## B3GAT3 – Galactosylgalactosylxylosylprotein 3-beta-glucuronosyltransferase in Chlorocebus sabaeus

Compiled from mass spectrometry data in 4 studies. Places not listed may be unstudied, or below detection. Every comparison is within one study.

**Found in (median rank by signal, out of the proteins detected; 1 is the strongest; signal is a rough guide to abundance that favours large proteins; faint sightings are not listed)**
  Vero E6 cells (Chlorocebus sabaeus with Severe acute respiratory syndrome coronavirus 2): #1800 of 4300 (3 studies, 1100 to 1900)
  Vero E6 cells: #2000 of 4000 (1 study)
  COS-7 cells: #4600 of 7900 (1 study)